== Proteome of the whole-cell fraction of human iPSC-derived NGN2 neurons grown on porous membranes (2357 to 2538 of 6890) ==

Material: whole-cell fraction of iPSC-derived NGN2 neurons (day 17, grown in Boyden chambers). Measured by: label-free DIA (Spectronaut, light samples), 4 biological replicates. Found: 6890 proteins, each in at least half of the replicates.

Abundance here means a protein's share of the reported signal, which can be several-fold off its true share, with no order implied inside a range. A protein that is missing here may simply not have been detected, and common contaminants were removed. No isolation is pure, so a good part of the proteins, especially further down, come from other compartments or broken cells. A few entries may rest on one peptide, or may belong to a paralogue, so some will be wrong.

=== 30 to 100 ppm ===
ABCF2 – ATP-binding cassette sub-family F member 2
ACBD5 – Acyl-CoA-binding domain-containing protein 5	usual location: peroxisome
ADGRL3 – Adhesion G protein-coupled receptor L3	usual location: cell membrane and postsynaptic cell membrane
ADISSP – Adipose-secreted signaling protein	usual location: secreted
AHCYL2 – Adenosylhomocysteinase 3	usual location: cytoplasm and microsome
AK4 – Adenylate kinase 4, mitochondrial	usual location: mitochondrion
AKAP1 – A-kinase anchor protein 1, mitochondrial	usual location: mitochondrion
ALCAM – CD166 antigen	usual location: cell membrane and cell projection
AP3B2 – AP-3 complex subunit beta-2	usual location: cytoplasmic vesicle and clathrin-coated vesicle membrane
ARHGAP35 – Rho GTPase-activating protein 35	usual location: cytoplasm and cytoskeleton
ARHGEF12 – Rho guanine nucleotide exchange factor 12	usual location: cytoplasm and membrane
ARMC8 – Armadillo repeat-containing protein 8	usual location: nucleus and cytoplasm
ATP6V1D – V-type proton ATPase subunit D	usual location: membrane and cytoplasmic vesicle
BRSK1 – Serine/threonine-protein kinase BRSK1	usual location: cytoplasm and nucleus
C2CD5 – C2 domain-containing protein 5	usual location: cytoplasmic vesicle membrane and cytoplasm
C8orf82 – UPF0598 protein C8orf82
CA4 – Carbonic anhydrase 4	usual location: cell membrane
CADM3 – Cell adhesion molecule 3	usual location: cell membrane and cell junction
CAMSAP1 – Calmodulin-regulated spectrin-associated protein 1	usual location: cytoplasm and cytoskeleton
CAPN2 – Calpain-2 catalytic subunit	usual location: cytoplasm and cell membrane
CCDC22 – Coiled-coil domain-containing protein 22	usual location: endosome and cytoplasm
CCDC47 – PAT complex subunit CCDC47	usual location: endoplasmic reticulum and rough endoplasmic reticulum membrane
CCNY – Cyclin-Y	usual location: cell membrane and nucleus
CENPE – Centromere-associated protein E	usual location: chromosome and centromere
CLN5 – Bis(monoacylglycero)phosphate synthase CLN5	usual location: lysosome and membrane
CNOT11 – CCR4-NOT transcription complex subunit 11	usual location: cytoplasm and nucleus
CNOT2 – CCR4-NOT transcription complex subunit 2	usual location: cytoplasm and nucleus
CNOT3 – CCR4-NOT transcription complex subunit 3	usual location: cytoplasm and nucleus
CNP – 2',3'-cyclic-nucleotide 3'-phosphodiesterase	usual location: membrane and melanosome
COIL – Coilin	usual location: nucleus and cajal body
COPS7A – COP9 signalosome complex subunit 7a	usual location: cytoplasm and nucleus
CRIP2 – Cysteine-rich protein 2
CUL2 – Cullin-2	usual location: nucleus
DCPS – m7GpppX diphosphatase	usual location: cytoplasm and nucleus
DHODH – Dihydroorotate dehydrogenase (quinone), mitochondrial	usual location: mitochondrion
DIAPH3 – Protein diaphanous homolog 3	usual location: cytoplasm and nucleus
DIP2C – Disco-interacting protein 2 homolog C
DIRAS1 – GTP-binding protein Di-Ras1	usual location: cell membrane
DOLPP1 – Dolichyldiphosphatase 1	usual location: endoplasmic reticulum
DR1 – Protein Dr1	usual location: nucleus
EARS2 – Nondiscriminating glutamyl-tRNA synthetase EARS2, mitochondrial	usual location: mitochondrion
EEF1E1 – Eukaryotic translation elongation factor 1 epsilon-1	usual location: cytoplasm and cytosol
EIF4E – Eukaryotic translation initiation factor 4E	usual location: cytoplasm and p-body
EIPR1 – EARP and GARP complex-interacting protein 1	usual location: Golgi
EML2 – Echinoderm microtubule-associated protein-like 2	usual location: cytoplasm and cytoskeleton
EPB41L2 – Band 4.1-like protein 2	usual location: cytoplasm and cytoskeleton
EPS15 – Epidermal growth factor receptor substrate 15	usual location: cytoplasm and cell membrane
EXOC3 – Exocyst complex component 3	usual location: cytoplasm and perinuclear region
EXOG – Nuclease EXOG, mitochondrial	usual location: mitochondrion
FAM107B – Protein FAM107B
FAM120B – Constitutive coactivator of peroxisome proliferator-activated receptor gamma	usual location: nucleus
FAXC – Failed axon connections homolog	usual location: membrane
FBXO3 – F-box only protein 3	usual location: nucleus
FHDC1 – FH2 domain-containing protein 1	usual location: cell projection and cilium
FYTTD1 – UAP56-interacting factor	usual location: nucleus and nucleoplasm
GLA – Alpha-galactosidase A	usual location: lysosome
GLIPR2 – Golgi-associated plant pathogenesis-related protein 1	usual location: Golgi
GNPAT – Dihydroxyacetone phosphate acyltransferase	usual location: peroxisome
GORASP2 – Golgi reassembly-stacking protein 2	usual location: Golgi and endoplasmic reticulum
GTPBP4 – GTP-binding protein 4	usual location: nucleus and nucleolus
HCFC1 – Host cell factor 1	usual location: cytoplasm and nucleus
HDHD5 – Haloacid dehalogenase-like hydrolase domain-containing 5
HEXB – Beta-hexosaminidase subunit beta	usual location: lysosome and cytoplasmic vesicle
HINT3 – Adenosine 5'-monophosphoramidase HINT3	usual location: cytoplasm and nucleus
IAH1 – Isoamyl acetate-hydrolyzing esterase 1 homolog
IDI1 – Isopentenyl-diphosphate Delta-isomerase 1	usual location: peroxisome
IGSF3 – Immunoglobulin superfamily member 3	usual location: membrane
INTS3 – Integrator complex subunit 3	usual location: nucleus and cytoplasm
ITGA6 – Integrin alpha-6	usual location: cell membrane
ITM2C – Integral membrane protein 2C	usual location: lysosome and cell membrane
JMY – Junction-mediating and -regulatory protein	usual location: nucleus and cytoplasmic vesicle
JUP – Junction plakoglobin	usual location: cell junction and adherens junction
KCND2 – A-type voltage-gated potassium channel KCND2	usual location: cell membrane and cell projection
KIF3B – Kinesin-like protein KIF3B	usual location: cytoplasm and cytoskeleton
KIFBP – KIF-binding protein	usual location: cytoplasm and cytoskeleton
KLC4 – Kinesin light chain 4	usual location: cytoplasm and cytoskeleton
LARP4B – La-related protein 4B	usual location: cytoplasm and cytosol
LMNB2 – Lamin-B2	usual location: nucleus
LPCAT3 – Lysophospholipid acyltransferase 5	usual location: endoplasmic reticulum
LRRK2 – Leucine-rich repeat serine/threonine-protein kinase 2	usual location: cytoplasmic vesicle and perikaryon
MAP7D1 – MAP7 domain-containing protein 1	usual location: cytoplasm and cytoskeleton
MAPK10 – Mitogen-activated protein kinase 10	usual location: cytoplasm and membrane
MARVELD1 – MARVEL domain-containing protein 1	usual location: cell membrane and cytoplasm
MBOAT7 – Membrane-bound acylglycerophosphatidylinositol O-acyltransferase MBOAT7	usual location: endoplasmic reticulum
MCM6 – DNA replication licensing factor MCM6	usual location: nucleus and chromosome
MFF – Mitochondrial fission factor	usual location: mitochondrion and peroxisome
MFN2 – Mitofusin-2	usual location: mitochondrion
MICAL1 – [F-actin]-monooxygenase MICAL1	usual location: cytoplasm and cytoskeleton
MMTAG2 – Multiple myeloma tumor-associated protein 2
MON2 – Protein MON2 homolog	usual location: early endosome membrane
MRPL16 – Large ribosomal subunit protein uL16m	usual location: mitochondrion
MRPL46 – Large ribosomal subunit protein mL46	usual location: mitochondrion
MRPS14 – Small ribosomal subunit protein uS14m	usual location: mitochondrion
MVD – Diphosphomevalonate decarboxylase	usual location: cytoplasm
NADK2 – NAD kinase 2, mitochondrial	usual location: mitochondrion
NHEJ1 – Non-homologous end-joining factor 1	usual location: nucleus and chromosome
NHLRC2 – NHL repeat-containing protein 2	usual location: cytoplasm and cytosol
NIPBL – Nipped-B-like protein	usual location: nucleus and chromosome
NOL11 – Nucleolar protein 11	usual location: nucleus and nucleolus
NOP56 – Nucleolar protein 56	usual location: nucleus and nucleolus
NPTX1 – Neuronal pentraxin-1	usual location: secreted and cytoplasmic vesicle
NRBP1 – Nuclear receptor-binding protein	usual location: cytoplasm and cell cortex
NRDE2 – Nuclear exosome regulator NRDE2	usual location: nucleus and nucleolus
NT5C3B – 7-methylguanosine phosphate-specific 5'-nucleotidase	usual location: cytoplasm
NTM – Neurotrimin	usual location: cell membrane
NXF1 – Nuclear RNA export factor 1	usual location: nucleus and nucleoplasm
OGT – UDP-N-acetylglucosamine--peptide N-acetylglucosaminyltransferase 110 kDa subunit	usual location: nucleus and cytoplasm
P2RX3 – P2X purinoceptor 3	usual location: cell membrane
P4HTM – Transmembrane prolyl 4-hydroxylase	usual location: endoplasmic reticulum
PCNA – Proliferating cell nuclear antigen	usual location: nucleus
PCYT1B – Choline-phosphate cytidylyltransferase B	usual location: cytoplasm and endoplasmic reticulum
PGP – Glycerol-3-phosphate phosphatase
PI4KA – Phosphatidylinositol 4-kinase alpha	usual location: cytoplasm and cell membrane
PITPNA – Phosphatidylinositol transfer protein alpha isoform	usual location: cytoplasm and nucleus
PKN1 – Serine/threonine-protein kinase N1	usual location: cytoplasm and nucleus
PLCB4 – 1-phosphatidylinositol 4,5-bisphosphate phosphodiesterase beta-4	usual location: cell membrane
PLCH1 – 1-phosphatidylinositol 4,5-bisphosphate phosphodiesterase eta-1	usual location: cytoplasm and membrane
PLEKHA8P1/PLEKHA8 – Putative protein PLEKHA9
PLGRKT – Plasminogen receptor (KT)	usual location: cell membrane
PLXNB1 – Plexin-B1	usual location: cell membrane and secreted
PPIP5K2 – Inositol hexakisphosphate and diphosphoinositol-pentakisphosphate kinase 2	usual location: cytoplasm and cytosol
PPOX – Protoporphyrinogen oxidase	usual location: mitochondrion
PPP1R12A – Protein phosphatase 1 regulatory subunit 12A	usual location: cytoplasm and cytoskeleton
PPP1R9B – Neurabin-2	usual location: cytoplasm and cytoskeleton
PPP2R2A – Serine/threonine-protein phosphatase 2A 55 kDa regulatory subunit B alpha isoform
PPP3CC – Serine/threonine-protein phosphatase 2B catalytic subunit gamma isoform	usual location: mitochondrion
PRPF31 – U4/U6 small nuclear ribonucleoprotein Prp31	usual location: nucleus and cajal body
PTK7 – Inactive tyrosine-protein kinase 7	usual location: membrane and cell junction
PXMP2 – Peroxisomal membrane protein 2	usual location: peroxisome
RAB12 – Ras-related protein Rab-12	usual location: recycling endosome membrane and lysosome
RAB13 – Ras-related protein Rab-13	usual location: cell membrane and cytoplasmic vesicle membrane
RAC2 – Ras-related C3 botulinum toxin substrate 2	usual location: cytoplasm
RAD50 – DNA repair protein RAD50	usual location: nucleus and chromosome
RBM42 – RNA-binding protein 42	usual location: nucleus and cytoplasm
RCL1 – RNA 3'-terminal phosphate cyclase-like protein	usual location: nucleus and nucleolus
RCN1 – Reticulocalbin-1	usual location: endoplasmic reticulum
ROBO1 – Roundabout homolog 1	usual location: cell membrane and cell projection
ROGDI – Protein rogdi homolog	usual location: nucleus and presynapse
RPS4Y1 – Small ribosomal subunit protein eS4, Y isoform 1
RRP1 – Ribosomal RNA processing protein 1 homolog A	usual location: nucleus and nucleolus
RTF1 – RNA polymerase-associated protein RTF1 homolog	usual location: nucleus and nucleoplasm
SCAF4 – SR-related and CTD-associated factor 4	usual location: nucleus
SETDB1 – Histone-lysine N-methyltransferase SETDB1	usual location: nucleus and cytoplasm
SH3GL1 – Endophilin-A2	usual location: cytoplasm and early endosome membrane
SH3GL2 – Endophilin-A1	usual location: cytoplasm and membrane
SLC5A6 – Sodium-dependent multivitamin transporter	usual location: cell membrane and apical cell membrane
SLC9A6 – Sodium/hydrogen exchanger 6	usual location: endosome membrane and recycling endosome membrane
SMARCA1 – SWI/SNF-related matrix-associated actin-dependent regulator of chromatin subfamily A member 1	usual location: nucleus and chromosome
SMCHD1 – Structural maintenance of chromosomes flexible hinge domain-containing protein 1	usual location: chromosome
SNAP25 – Synaptosomal-associated protein 25	usual location: cytoplasm and perinuclear region
SNX15 – Sorting nexin-15	usual location: cytoplasm and membrane
SRSF5 – Serine/arginine-rich splicing factor 5	usual location: nucleus
STMN3 – Stathmin-3	usual location: Golgi and cell projection
STRN4 – Striatin-4	usual location: cytoplasm
SUCLA2 – Succinate--CoA ligase [ADP-forming] subunit beta, mitochondrial	usual location: mitochondrion
SUCLG2 – Succinate--CoA ligase [GDP-forming] subunit beta, mitochondrial	usual location: mitochondrion
SUPV3L1 – ATP-dependent RNA helicase SUPV3L1, mitochondrial	usual location: nucleus and mitochondrion
TBCC – Tubulin-specific chaperone C	usual location: cytoplasm
TBCK – TBC domain-containing protein kinase-like protein	usual location: cytoplasm and cytoskeleton
TBL3 – Transducin beta-like protein 3	usual location: nucleus and nucleolus
TFG – Protein TFG	usual location: endoplasmic reticulum
THAP4 – Peroxynitrite isomerase THAP4	usual location: cytoplasm and nucleus
TLN2 – Talin-2	usual location: cytoplasm and cell junction
TM9SF3 – Transmembrane 9 superfamily member 3	usual location: membrane
TMEM11 – Transmembrane protein 11, mitochondrial	usual location: mitochondrion
TMEM245 – Transmembrane protein 245	usual location: membrane
TOPBP1 – DNA topoisomerase 2-binding protein 1	usual location: nucleus and chromosome
TRAPPC2L – Trafficking protein particle complex subunit 2-like protein	usual location: cytoplasm and perinuclear region
TSG101 – Tumor susceptibility gene 101 protein	usual location: cytoplasm and early endosome membrane
TSPAN18 – Tetraspanin-18	usual location: membrane
TSR1 – Pre-rRNA-processing protein TSR1 homolog	usual location: nucleus and nucleolus
TUBA1C – Tubulin alpha-1C chain	usual location: cytoplasm and cytoskeleton
TUBB8 – Tubulin beta-8 chain	usual location: cytoplasm and cytoskeleton
TWF1 – Twinfilin-1	usual location: cytoplasm and cytoskeleton
UBXN7 – UBX domain-containing protein 7	usual location: nucleus
UNC13B – Protein unc-13 homolog B	usual location: cytoplasm and membrane
WDR26 – WD repeat-containing protein 26	usual location: cytoplasm and nucleus
WDR82 – WD repeat-containing protein 82	usual location: nucleus and chromosome
ZC3H4 – Zinc finger CCCH domain-containing protein 4	usual location: chromosome
ZC3H7B – Zinc finger CCCH domain-containing protein 7B	usual location: nucleus
ZNF768 – Zinc finger protein 768	usual location: nucleus and chromosome
ZW10 – Centromere/kinetochore protein zw10 homolog	usual location: cytoplasm and endoplasmic reticulum